# dosC – Diguanylate cyclase DosC in Escherichia coli [P0AA89]

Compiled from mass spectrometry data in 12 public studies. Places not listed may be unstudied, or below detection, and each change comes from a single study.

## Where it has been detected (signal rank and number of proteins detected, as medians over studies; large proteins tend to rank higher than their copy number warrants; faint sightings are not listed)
- biofilm [no. 590 of 2400 (1 study)]
- cultured cells [no. 1300 of 2200 (7 studies, 410 to 1600)]

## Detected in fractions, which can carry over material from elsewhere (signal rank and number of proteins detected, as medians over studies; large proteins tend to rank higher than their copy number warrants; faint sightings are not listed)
- cultured cells, protein aggregates [no. 630 of 2400 (1 study)]

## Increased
- lon E240K suppressor vs rnpA49 parent, both at 30 C — Escherichia coli K-12 MG1655 cultures — 1.4× (n=2)
- 5x rnpA49 amplification vs rnpA49 parent, both at 30 C — Escherichia coli K-12 MG1655 cultures — 3.3× (n=2)
- 5x rnpA49 amplification vs rnpA49 parent, both at 40 C — Escherichia coli K-12 MG1655 cultures — 2.1× (n=2)

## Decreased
- sdsR deletion vs wild type — Escherichia coli K-12 MG1655 cells grown in Gutnick minimal medium and nitrogen-starved for 24 h — 2.1× (n=3)
- hfq deletion vs wild type — Escherichia coli K-12 MG1655 cells grown in Gutnick minimal medium and nitrogen-starved for 24 h — 5× (n=3)
- evolved K4Me2 vs K4e parental strain, during mevalonate production — engineered formatotrophic Escherichia coli K4 strains carrying the mevalonate pathway plasmid — 16× (n=4)
- tsp deletion vs wild type — Escherichia coli K-12 MG1655 cells in late stationary phase LB culture — 1.8× (n=3)

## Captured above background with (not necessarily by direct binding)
- Resc4 pull-down vs column without bait — soluble lysate of Escherichia coli on Ni-NTA columns — quantified only in Resc4 bait (n=2)